# Pleurotus ostreatus PLEOSDRAFT_1063268 – PKS_ER domain-containing protein

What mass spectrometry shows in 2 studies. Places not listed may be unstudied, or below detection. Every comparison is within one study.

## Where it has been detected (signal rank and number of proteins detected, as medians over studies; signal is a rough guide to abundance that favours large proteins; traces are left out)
• cultured cells	no. 1000 of 3500 (2 studies, 990 to 1100)

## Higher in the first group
• Pleurotus ostreatus mycelium grown in submerged culture | xylose only vs glucose only as carbon source | 1.7× (n=2)
• Pleurotus ostreatus mycelium grown in submerged culture | 30% glucose/70% xylose vs glucose only as carbon source | 1.7× (n=2)